# Saccharomyces cerevisiae Uncharacterized protein YKR005C (YKR005C) [Q02203]

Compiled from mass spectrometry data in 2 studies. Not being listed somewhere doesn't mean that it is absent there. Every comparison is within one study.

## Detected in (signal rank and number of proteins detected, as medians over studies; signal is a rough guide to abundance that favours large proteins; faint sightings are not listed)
- meiotic cells  no. 1400 of 2600 (1 study)

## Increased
- diploid SK1 budding yeast cells | 10 h vs 0 h in sporulation medium | 1.9× (n=3)

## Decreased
- diploid SK1 budding yeast cells | ndt80 deletion vs wild type, both at 10 h in sporulation medium | 1.9× (n=3)